## Ttc21a (Tetratricopeptide repeat protein 21A) in Mus musculus [Q8C0S4]

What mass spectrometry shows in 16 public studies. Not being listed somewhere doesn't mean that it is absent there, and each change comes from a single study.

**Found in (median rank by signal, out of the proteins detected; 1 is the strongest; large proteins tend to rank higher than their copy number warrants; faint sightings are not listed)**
testis — rank 1300 of 5100 (4 studies, 1100 to 1700)
forebrain — rank 1700 of 7600 (1 study)
brain endothelial cells — rank 3400 of 7200 (1 study)
alveolar type 2 cells — rank 2500 of 3700 (1 study)
round spermatids — rank 3300 of 6100 (2 studies, 2400 to 4200)
astrocytes — rank 3700 of 6800 (2 studies, 3600 to 3800)
IMG microglial cells — rank 4200 of 8300 (1 study)
spermatocytes — rank 4700 of 7000 (1 study)
lung — rank 6700 of 9700 (1 study)

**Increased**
DSS colitis day 80 vs healthy, in decellularized extracellular matrix of colon from mice: 5× (n=5)
early pachytene vs zygotene spermatocytes, in sorted male germ cells from mouse testis: 1.9× (n=3)

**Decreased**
8 weeks high-fat diet vs 8 weeks regular chow, in epididymal visceral white adipose tissue of mice: 2.9× (n=5)
4 weeks high-fat diet then 4 weeks chow vs 8 weeks regular chow, in epididymal visceral white adipose tissue of mice: 1.8× (n=5)
zygotene vs leptotene spermatocytes, in sorted male germ cells from mouse testis: 1.8× (n=3)
NHWD870 (4 mg/kg, 3 weeks) vs untreated, in testis of six-week-old male C57 mice: 1.8× (n=3)